EBNA1 binding protein 2 (EBNA1BP2), Bos taurus

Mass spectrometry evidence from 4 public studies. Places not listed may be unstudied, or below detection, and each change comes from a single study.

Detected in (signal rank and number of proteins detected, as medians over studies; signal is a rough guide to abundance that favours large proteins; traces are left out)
myoblasts; no. 1800 of 4800 (1 study)
MDBK cells (Bos taurus with Caprine alphaherpesvirus 1); no. 1500 of 3100 (1 study)
MDBK cells; no. 1500 of 3100 (1 study)
granulosa cells; no. 2200 of 4100 (1 study)
testis; no. 3000 of 4400 (1 study)

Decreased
conventional differentiation medium vs undifferentiated myoblasts in myoblast medium — primary bovine myoblast lines derived from skeletal muscle and expanded in culture — 1.5-fold (n=2)